Title: Cavia porcellus Uncharacterized protein (SPR) [H0W0K4]

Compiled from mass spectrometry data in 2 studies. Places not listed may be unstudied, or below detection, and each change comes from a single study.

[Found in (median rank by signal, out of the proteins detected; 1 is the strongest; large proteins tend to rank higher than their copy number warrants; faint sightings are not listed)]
- cochlea | no. 320 of 1300 (1 study)
- choroid | no. 1700 of 6700 (1 study)
- retina | no. 2200 of 6600 (1 study)
- sclera | no. 3100 of 6100 (1 study)